## Replication initiation control protein YabA (yabA) in Enterococcus faecalis

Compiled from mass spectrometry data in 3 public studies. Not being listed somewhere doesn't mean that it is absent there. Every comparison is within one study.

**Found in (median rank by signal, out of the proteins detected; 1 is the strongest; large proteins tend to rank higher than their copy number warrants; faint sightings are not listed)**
cultured cells — rank 630 of 1700 (2 studies, 110 to 1200)
biofilm (Proteus mirabilis with Enterococcus faecalis) — rank 1600 of 5000 (1 study)
biofilm (Proteus mirabilis with Escherichia coli with Enterococcus faecalis) — rank 1900 of 5700 (1 study)